## ATP phosphoribosyltransferase (RHTO_07750) in Rhodotorula toruloides [M7WYE8]

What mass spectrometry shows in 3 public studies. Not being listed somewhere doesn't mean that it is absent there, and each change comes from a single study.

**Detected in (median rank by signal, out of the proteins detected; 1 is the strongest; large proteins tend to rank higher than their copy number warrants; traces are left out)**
cultured cells; rank 560 of 2800 (3 studies, 390 to 570)

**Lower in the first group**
Rhodotorula toruloides cells grown on xylose in batch bioreactors; 120 h stationary phase vs 48 h exponential phase: 1.6-fold (n=3)
Rhodotorula toruloides cells grown on xylose in batch bioreactors; 168 h late stationary phase vs 48 h exponential phase: 1.9-fold (n=3)